**IGF2R (Cation-independent mannose-6-phosphate receptor) in Macaca mulatta**

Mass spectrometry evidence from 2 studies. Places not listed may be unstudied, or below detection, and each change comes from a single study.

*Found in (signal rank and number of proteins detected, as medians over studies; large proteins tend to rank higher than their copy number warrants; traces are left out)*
  spleen — no. 1400 of 6400 (1 study)
  facial skin — no. 1100 of 3400 (1 study)
  thyroid gland — no. 1500 of 5000 (1 study)
  skin of back — no. 1600 of 5300 (1 study)
  fallopian tube — no. 1700 of 6400 (1 study)
  aortic arch — no. 1600 of 4800 (1 study)
  cecum — no. 2000 of 6500 (1 study)
  femoral vein — no. 1400 of 3300 (1 study)
  stomach — no. 2000 of 6600 (1 study)
  thymus — no. 2100 of 6800 (1 study)
  carotid artery — no. 1800 of 4500 (1 study)
  liver — no. 2000 of 4900 (1 study)
  adrenal gland — no. 2500 of 7100 (1 study)
  ileocecum — no. 2400 of 5300 (1 study)
  femoral artery — no. 2000 of 3500 (1 study)
  pancreas — no. 2500 of 5300 (1 study)
  uterus — no. 2400 of 4800 (1 study)
  duodenum — no. 2800 of 5900 (1 study)
  ovary — no. 2500 of 4400 (1 study)
  pituitary gland — no. 4600 of 7200 (1 study)

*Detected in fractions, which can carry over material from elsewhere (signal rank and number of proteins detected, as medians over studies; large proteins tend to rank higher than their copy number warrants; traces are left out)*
  amniotic fluid, depleted of abundant proteins — no. 210 of 1300 (1 study)